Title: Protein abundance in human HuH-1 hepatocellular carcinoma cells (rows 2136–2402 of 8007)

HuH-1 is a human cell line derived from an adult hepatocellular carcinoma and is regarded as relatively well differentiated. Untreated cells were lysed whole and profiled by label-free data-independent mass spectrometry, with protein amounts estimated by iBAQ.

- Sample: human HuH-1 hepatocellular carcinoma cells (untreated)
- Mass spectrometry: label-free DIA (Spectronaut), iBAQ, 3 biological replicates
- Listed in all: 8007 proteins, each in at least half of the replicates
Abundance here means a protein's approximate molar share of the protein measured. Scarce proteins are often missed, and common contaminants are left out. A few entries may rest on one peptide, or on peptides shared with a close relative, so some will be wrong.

rank	gene	protein_id	name	amount (ppm)
2136	NIBAN2	Q96TA1	Protein Niban 2	31
2137	ABHD12	Q8N2K0	Lysophosphatidylserine lipase ABHD12	31
2138	MRPL14	Q6P1L8	Large ribosomal subunit protein uL14m	31
2139	GALNT2	Q10471	Polypeptide N-acetylgalactosaminyltransferase 2	31
2140	AP1G1	O43747	AP-1 complex subunit gamma-1	31
2141	EPS8L2	Q9H6S3	Epidermal growth factor receptor kinase substrate 8-like protein 2	31
2142	NACAD	O15069	NAC-alpha domain-containing protein 1	31
2143	NUP37	Q8NFH4	Nucleoporin Nup37	31
2144	PPHLN1	Q8NEY8	Periphilin-1	31
2145	TRMT6	Q9UJA5	tRNA (adenine(58)-N(1))-methyltransferase non-catalytic subunit TRM6	31
2146	CYB5A	P00167	Cytochrome b5	31
2147	NUDT1	P36639	Oxidized purine nucleoside triphosphate hydrolase	31
2148	RAD21	O60216	Double-strand-break repair protein rad21 homolog	31
2149	FADS1	O60427	Acyl-CoA (8-3)-desaturase	31
2150	USP39	Q53GS9	Ubiquitin carboxyl-terminal hydrolase 39	31
2151	WASHC3	Q9Y3C0	WASH complex subunit 3	31
2152	PYCR2	Q96C36	Pyrroline-5-carboxylate reductase 2	31
2153	LIG3	P49916	DNA ligase 3	31
2154	THOC1	Q96FV9	THO complex subunit 1	31
2155	TBL2	Q9Y4P3	Transducin beta-like protein 2	31
2156	WDR82	Q6UXN9	WD repeat-containing protein 82	31
2157	DPP9	Q86TI2	Dipeptidyl peptidase 9	31
2158	COX7C	P15954	Cytochrome c oxidase subunit 7C, mitochondrial	31
2159	UBFD1	O14562	Ubiquitin domain-containing protein UBFD1	31
2160	NUP98	P52948	Nuclear pore complex protein Nup98-Nup96	31
2161	AARSD1	Q9BTE6	Alanyl-tRNA editing protein Aarsd1	31
2162	PSAP	P07602	Prosaposin	31
2163	TPP2	P29144	Tripeptidyl-peptidase 2	31
2164	DPYSL5	Q9BPU6	Dihydropyrimidinase-related protein 5	31
2165	RRP9	O43818	U3 small nucleolar RNA-interacting protein 2	31
2166	MTHFS	P49914	5-formyltetrahydrofolate cyclo-ligase	31
2167	STX5	Q13190	Syntaxin-5	31
2168	MRPL27	Q9P0M9	Large ribosomal subunit protein bL27m	31
2169	DNAJC3	Q13217	DnaJ homolog subfamily C member 3	31
2170	UBE2H	P62256	Ubiquitin-conjugating enzyme E2 H	31
2171	POP4	O95707	Ribonuclease P protein subunit p29	31
2172	TWF2	Q6IBS0	Twinfilin-2	31
2173	DSP	P15924	Desmoplakin	31
2174	MRPS24	Q96EL2	Small ribosomal subunit protein uS3m	31
2175	TBRG4	Q969Z0	FAST kinase domain-containing protein 4	31
2176	LARP4B	Q92615	La-related protein 4B	31
2177	NGDN	Q8NEJ9	Neuroguidin	31
2178	DDX39A	O00148	ATP-dependent RNA helicase DDX39A	31
2179	MRPS15	P82914	Small ribosomal subunit protein uS15m	31
2180	HPCAL1	P37235	Hippocalcin-like protein 1	31
2181	EXOSC5	Q9NQT4	Exosome complex component RRP46	31
2182	PIP4K2C	Q8TBX8	Phosphatidylinositol 5-phosphate 4-kinase type-2 gamma	31
2183	SLC67A1	Q96BI1	Solute carrier family 67 member A1	31
2184	UBLCP1	Q8WVY7	Ubiquitin-like domain-containing CTD phosphatase 1	31
2185	AAR2	Q9Y312	Protein AAR2 homolog	31
2186	IMPA1	P29218	Inositol monophosphatase 1	31
2187	AP3B1	O00203	AP-3 complex subunit beta-1	30
2188	TMEM205	Q6UW68	Transmembrane protein 205	30
2189	TBCE	Q15813	Tubulin-specific chaperone E	30
2190	PECR	Q9BY49	Peroxisomal trans-2-enoyl-CoA reductase	30
2191	ACAD9	Q9H845	Complex I assembly factor ACAD9, mitochondrial	30
2192	IREB2	P48200	Iron-responsive element-binding protein 2	30
2193	MRPL57	Q9BQC6	Large ribosomal subunit protein mL63	30
2194	IMP4	Q96G21	U3 small nucleolar ribonucleoprotein protein IMP4	30
2195	COPS7A	Q9UBW8	COP9 signalosome complex subunit 7a	30
2196	GYG1	P46976	Glycogenin-1	30
2197	ATP6V0C	P27449	V-type proton ATPase 16 kDa proteolipid subunit c	30
2198	FAM114A1	Q8IWE2	Protein NOXP20	30
2199	NCBP1	Q09161	Nuclear cap-binding protein subunit 1	30
2200	AAAS	Q9NRG9	Aladin	30
2201	POLR2C	P19387	DNA-directed RNA polymerase II subunit RPB3	30
2202	TES	Q9UGI8	Testin	30
2203	VAV2	P52735	Guanine nucleotide exchange factor VAV2	30
2204	DPYSL2	Q16555	Dihydropyrimidinase-related protein 2	30
2205	DDI2	Q5TDH0	Protein DDI1 homolog 2	30
2206	PDLIM3	Q53GG5	PDZ and LIM domain protein 3	30
2207	RBM4	Q9BWF3	RNA-binding protein 4	30
2208	CDK6	Q00534	Cyclin-dependent kinase 6	30
2209	PWP1	Q13610	Periodic tryptophan protein 1 homolog	30
2210	RBM22	Q9NW64	Pre-mRNA-splicing factor RBM22	30
2211	PREB	Q9HCU5	Guanine nucleotide-exchange factor SEC12	30
2212	PAF1	Q8N7H5	RNA polymerase II-associated factor 1 homolog	30
2213	NUP50	Q9UKX7	Nuclear pore complex protein Nup50	30
2214	MRPL21	Q7Z2W9	Large ribosomal subunit protein bL21m	30
2215	EIF2B2	P49770	Translation initiation factor eIF2B subunit beta	30
2216	DUS3L	Q96G46	tRNA-dihydrouridine(47) synthase [NAD(P)(+)]-like	30
2217	NUP54	Q7Z3B4	Nucleoporin p54	30
2218	CLPTM1	O96005	Putative lipid scramblase CLPTM1	30
2219	OGFOD1	Q8N543	Prolyl 3-hydroxylase OGFOD1	30
2220	TMED2	Q15363	Transmembrane emp24 domain-containing protein 2	30
2221	H1-10	Q92522	Histone H1.10	30
2222	LUC7L3	O95232	Luc7-like protein 3	30
2223	RNF114	Q9Y508	E3 ubiquitin-protein ligase RNF114	30
2224	SMARCB1	Q12824	SWI/SNF-related matrix-associated actin-dependent regulator of chromatin subfamily B member 1	30
2225	KPNA1	P52294	Importin subunit alpha-5	30
2226	GNL1	P36915	Guanine nucleotide-binding protein-like 1	30
2227	MRPS26	Q9BYN8	Small ribosomal subunit protein mS26	30
2228	VKORC1L1	Q8N0U8	Vitamin K epoxide reductase complex subunit 1-like protein 1	30
2229	S100A13	Q99584	Protein S100-A13	30
2230	TPRKB	Q9Y3C4	EKC/KEOPS complex subunit TPRKB	30
2231	IAH1	Q2TAA2	Isoamyl acetate-hydrolyzing esterase 1 homolog	30
2232	FECH	P22830	Ferrochelatase, mitochondrial	30
2233	AATF	Q9NY61	Protein AATF	30
2234	MRFAP1	Q9Y605	MORF4 family-associated protein 1	30
2235	ZNF692	Q9BU19	Zinc finger protein 692	30
2236	FERMT2	Q96AC1	Fermitin family homolog 2	30
2237	FBLIM1	Q8WUP2	Filamin-binding LIM protein 1	29
2238	ENOPH1	Q9UHY7	Enolase-phosphatase E1	29
2239	IRGQ	Q8WZA9	Immunity-related GTPase family Q protein	29
2240	TPMT	P51580	Thiopurine S-methyltransferase	29
2241	MLF2	Q15773	Myeloid leukemia factor 2	29
2242	ADD3	Q9UEY8	Gamma-adducin	29
2243	ABCF3	Q9NUQ8	ATP-binding cassette sub-family F member 3	29
2244	SEPTIN10	Q9P0V9	Septin-10	29
2245	LAMP2	P13473	Lysosome-associated membrane glycoprotein 2	29
2246	TMEM126A	Q9H061	Transmembrane protein 126A	29
2247	TJP2	Q9UDY2	Tight junction protein 2	29
2248	LAMTOR1	Q6IAA8	Ragulator complex protein LAMTOR1	29
2249	PACSIN3	Q9UKS6	Protein kinase C and casein kinase substrate in neurons protein 3	29
2250	RTF1	Q92541	RNA polymerase-associated protein RTF1 homolog	29
2251	DNMT1	P26358	DNA (cytosine-5)-methyltransferase 1	29
2252	MVK	Q03426	Mevalonate kinase	29
2253	TATDN1	Q6P1N9	Deoxyribonuclease TATDN1	29
2254	AHCYL1	O43865	S-adenosylhomocysteine hydrolase-like protein 1	29
2255	IFT25	Q9Y547	Intraflagellar transport protein 25 homolog	29
2256	NRCAM	Q92823	Neuronal cell adhesion molecule	29
2257	GTF3C5	Q9Y5Q8	General transcription factor 3C polypeptide 5	29
2258	KATNA1	O75449	Katanin p60 ATPase-containing subunit A1	29
2259	LANCL1	O43813	Glutathione S-transferase LANCL1	29
2260	COLGALT1	Q8NBJ5	Procollagen galactosyltransferase 1	29
2261	WASL	O00401	Actin nucleation-promoting factor WASL	29
2262	ACBD5	Q5T8D3	Acyl-CoA-binding domain-containing protein 5	29
2263	DCAF13	Q9NV06	DDB1- and CUL4-associated factor 13	29
2264	SUCLA2	Q9P2R7	Succinate--CoA ligase [ADP-forming] subunit beta, mitochondrial	29
2265	NUP88	Q99567	Nuclear pore complex protein Nup88	29
2266	TIGAR	Q9NQ88	Fructose-2,6-bisphosphatase TIGAR	29
2267	NCAPH	Q15003	Condensin complex subunit 2	29
2268	TSSC4	Q9Y5U2	U5 small nuclear ribonucleoprotein TSSC4	29
2269	UBA6	A0AVT1	Ubiquitin-like modifier-activating enzyme 6	29
2270	SENP3	Q9H4L4	Sentrin-specific protease 3	29
2271	ACADS	P16219	Short-chain specific acyl-CoA dehydrogenase, mitochondrial	29
2272	CCAR2	Q8N163	Cell cycle and apoptosis regulator protein 2	29
2273	RRP1B	Q14684	Ribosomal RNA processing protein 1 homolog B	29
2274	UBE2G2	P60604	Ubiquitin-conjugating enzyme E2 G2	29
2275	NDUFS7	O75251	NADH dehydrogenase [ubiquinone] iron-sulfur protein 7, mitochondrial	29
2276	KYAT3	Q6YP21	Kynurenine--oxoglutarate transaminase 3	29
2277	NADK2	Q4G0N4	NAD kinase 2, mitochondrial	29
2278	ARL3	P36405	ADP-ribosylation factor-like protein 3	29
2279	NOL10	Q9BSC4	Nucleolar protein 10	29
2280	RAB22A	Q9UL26	Ras-related protein Rab-22A	29
2281	WIPF2	Q8TF74	WAS/WASL-interacting protein family member 2	29
2282	SDC1	P18827	Syndecan-1	29
2283	MAGT1	Q9H0U3	Dolichyl-diphosphooligosaccharide--protein glycosyltransferase subunit MAGT1	29
2284	EDC3	Q96F86	Enhancer of mRNA-decapping protein 3	29
2285	PPP1R11	O60927	E3 ubiquitin-protein ligase PPP1R11	29
2286	VMA21	Q3ZAQ7	Vacuolar ATPase assembly integral membrane protein VMA21	29
2287	SAMHD1	Q9Y3Z3	Deoxynucleoside triphosphate triphosphohydrolase SAMHD1	29
2288	CBX1	P83916	Chromobox protein homolog 1	28
2289	AMDHD2	Q9Y303	N-acetylglucosamine-6-phosphate deacetylase	28
2290	FKBP5	Q13451	Peptidyl-prolyl cis-trans isomerase FKBP5	28
2291	AGL	P35573	Glycogen debranching enzyme	28
2292	YTHDF2	Q9Y5A9	YTH domain-containing family protein 2	28
2293	MCMBP	Q9BTE3	Mini-chromosome maintenance complex-binding protein	28
2294	RPLP0P6	Q8NHW5	Putative ribosomal protein uL10-like	28
2295	NDC1	Q9BTX1	Nucleoporin NDC1	28
2296	SRA1	Q9HD15	Steroid receptor RNA activator 1	28
2297	CDK4	P11802	Cyclin-dependent kinase 4	28
2298	RTN4IP1	Q8WWV3	NAD(P)H oxidoreductase RTN4IP1, mitochondrial	28
2299	CUL2	Q13617	Cullin-2	28
2300	AUP1	Q9Y679	Lipid droplet-regulating VLDL assembly factor AUP1	28
2301	CENPV	Q7Z7K6	Centromere protein V	28
2302	TM9SF2	Q99805	Transmembrane 9 superfamily member 2	28
2303	HS2ST1	Q7LGA3	Heparan sulfate 2-O-sulfotransferase 1	28
2304	METAP1	P53582	Methionine aminopeptidase 1	28
2305	HEXB	P07686	Beta-hexosaminidase subunit beta	28
2306	TCOF1	Q13428	Treacle protein	28
2307	IGF2BP2	Q9Y6M1	Insulin-like growth factor 2 mRNA-binding protein 2	28
2308	PPIE	Q9UNP9	Peptidyl-prolyl cis-trans isomerase E	28
2309	SUPV3L1	Q8IYB8	ATP-dependent RNA helicase SUPV3L1, mitochondrial	28
2310	NDUFA11	Q86Y39	NADH dehydrogenase [ubiquinone] 1 alpha subcomplex subunit 11	28
2311	NUP214	P35658	Nuclear pore complex protein Nup214	28
2312	SPOUT1	Q5T280	28S rRNA (uridine-N(3))-methyltransferase	28
2313	ATE1	O95260	Arginyl-tRNA--protein transferase 1	28
2314	MTIF2	P46199	Translation initiation factor IF-2, mitochondrial	28
2315	UBA3	Q8TBC4	NEDD8-activating enzyme E1 catalytic subunit	28
2316	MTFP1	Q9UDX5	Mitochondrial fission process protein 1	28
2317	VAMP7	P51809	Vesicle-associated membrane protein 7	28
2318	TJP1	Q07157	Tight junction protein 1	28
2319	GAS2	O43903	Growth arrest-specific protein 2	28
2320	COPG2	Q9UBF2	Coatomer subunit gamma-2	28
2321	CUL3	Q13618	Cullin-3	28
2322	ABHD10	Q9NUJ1	Palmitoyl-protein thioesterase ABHD10, mitochondrial	28
2323	AIDA	Q96BJ3	Axin interactor, dorsalization-associated protein	28
2324	NUP107	P57740	Nuclear pore complex protein Nup107	28
2325	FAM107B	Q9H098	Protein FAM107B	28
2326	TTC1	Q99614	Tetratricopeptide repeat protein 1	28
2327	CNOT3	O75175	CCR4-NOT transcription complex subunit 3	28
2328	CD2BP2	O95400	CD2 antigen cytoplasmic tail-binding protein 2	28
2329	RABGGTB	P53611	Geranylgeranyl transferase type-2 subunit beta	28
2330	PAPSS1	O43252	Bifunctional 3'-phosphoadenosine 5'-phosphosulfate synthase 1	28
2331	OSTF1	Q92882	Osteoclast-stimulating factor 1	28
2332	HEXA	P06865	Beta-hexosaminidase subunit alpha	28
2333	MSI2	Q96DH6	RNA-binding protein Musashi homolog 2	28
2334	PPP1R8	Q12972	Nuclear inhibitor of protein phosphatase 1	28
2335	NT5C	Q8TCD5	5'(3')-deoxyribonucleotidase, cytosolic type	28
2336	MGME1	Q9BQP7	Mitochondrial genome maintenance exonuclease 1	28
2337	RPRD1A	Q96P16	Regulation of nuclear pre-mRNA domain-containing protein 1A	28
2338	TARS2	Q9BW92	Threonine--tRNA ligase, mitochondrial	28
2339	AK5	Q9Y6K8	Adenylate kinase isoenzyme 5	28
2340	SACM1L	Q9NTJ5	Phosphatidylinositol-3-phosphatase SAC1	28
2341	COQ8A	Q8NI60	Atypical kinase COQ8A, mitochondrial	28
2342	NCEH1	Q6PIU2	Neutral cholesterol ester hydrolase 1	28
2343	SH3GLB2	Q9NR46	Endophilin-B2	28
2344	GALE	Q14376	UDP-glucose 4-epimerase	28
2345	TMEM160	Q9NX00	Transmembrane protein 160	28
2346	SON	P18583	Protein SON	28
2347	CPNE8	Q86YQ8	Copine-8	28
2348	P4HA1	P13674	Prolyl 4-hydroxylase subunit alpha-1	28
2349	DENR	O43583	Density-regulated protein	28
2350	EPB41L2	O43491	Band 4.1-like protein 2	27
2351	NFKB2	Q00653	Nuclear factor NF-kappa-B p100 subunit	27
2352	MYOF	Q9NZM1	Myoferlin	27
2353	POLD1	P28340	DNA polymerase delta catalytic subunit	27
2354	MRI1	Q9BV20	Methylthioribose-1-phosphate isomerase	27
2355	MYH11	P35749	Myosin-11	27
2356	NDUFB8	O95169	NADH dehydrogenase [ubiquinone] 1 beta subcomplex subunit 8, mitochondrial	27
2357	SSU72	Q9NP77	RNA polymerase II subunit A C-terminal domain phosphatase SSU72	27
2358	ZNRD2	O60232	Protein ZNRD2	27
2359	DHRS7B	Q6IAN0	Dehydrogenase/reductase SDR family member 7B	27
2360	C6orf132	Q5T0Z8	Uncharacterized protein C6orf132	27
2361	TXNDC9	O14530	Thioredoxin domain-containing protein 9	27
2362	MRPL33	O75394	Large ribosomal subunit protein bL33m	27
2363	FLOT1	O75955	Flotillin-1	27
2364	CLPP	Q16740	ATP-dependent Clp protease proteolytic subunit, mitochondrial	27
2365	SMAD1	Q15797	Mothers against decapentaplegic homolog 1	27
2366	C9orf78	Q9NZ63	Splicing factor C9orf78	27
2367	EMC1	Q8N766	ER membrane protein complex subunit 1	27
2368	DHODH	Q02127	Dihydroorotate dehydrogenase (quinone), mitochondrial	27
2369	IFI35	P80217	Interferon-induced 35 kDa protein	27
2370	MYO1E	Q12965	Unconventional myosin-Ie	27
2371	MRPL55	Q7Z7F7	Large ribosomal subunit protein mL55	27
2372	AAMP	Q13685	Angio-associated migratory cell protein	27
2373	EEF1AKMT4	P0DPD7	EEF1A lysine methyltransferase 4	27
2374	HSPA4L	O95757	Heat shock 70 kDa protein 4L	27
2375	AP1B1	Q10567	AP-1 complex subunit beta-1	27
2376	ALG5	Q9Y673	Dolichyl-phosphate beta-glucosyltransferase	27
2377	BPHL	Q86WA6	Serine hydrolase BPHL	27
2378	MRPS31	Q92665	Small ribosomal subunit protein mS31	27
2379	CNOT1	A5YKK6	CCR4-NOT transcription complex subunit 1	27
2380	MPG	P29372	DNA-3-methyladenine glycosylase	27
2381	PAM16	Q9Y3D7	Mitochondrial import inner membrane translocase subunit TIM16	27
2382	C8orf33	Q9H7E9	UPF0488 protein C8orf33	27
2383	NHLRC2	Q8NBF2	NHL repeat-containing protein 2	27
2384	RPP38	P78345	Ribonuclease P protein subunit p38	27
2385	TMEM97	Q5BJF2	Sigma intracellular receptor 2	26
2386	CSTF3	Q12996	Cleavage stimulation factor subunit 3	26
2387	RPE	Q96AT9	Ribulose-phosphate 3-epimerase	26
2388	SULT2A1	Q06520	Sulfotransferase 2A1	26
2389	LIG1	P18858	DNA ligase 1	26
2390	EIF2B1	Q14232	Translation initiation factor eIF2B subunit alpha	26
2391	ZC3H14	Q6PJT7	Zinc finger CCCH domain-containing protein 14	26
2392	CASP7	P55210	Caspase-7	26
2393	PITRM1	Q5JRX3	Presequence protease, mitochondrial	26
2394	PPP2R5D	Q14738	Serine/threonine-protein phosphatase 2A 56 kDa regulatory subunit delta isoform	26
2395	UBE2T	Q9NPD8	Ubiquitin-conjugating enzyme E2 T	26
2396	DDX41	Q9UJV9	Probable ATP-dependent RNA helicase DDX41	26
2397	HS1BP3	Q53T59	HCLS1-binding protein 3	26
2398	ANAPC7	Q9UJX3	Anaphase-promoting complex subunit 7	26
2399	BAAT	Q14032	Bile acid-CoA:amino acid N-acyltransferase	26
2400	ZFPL1	O95159	Zinc finger protein-like 1	26
2401	CTSB	P07858	Cathepsin B	26
2402	GALK2	Q01415	N-acetylgalactosamine kinase	26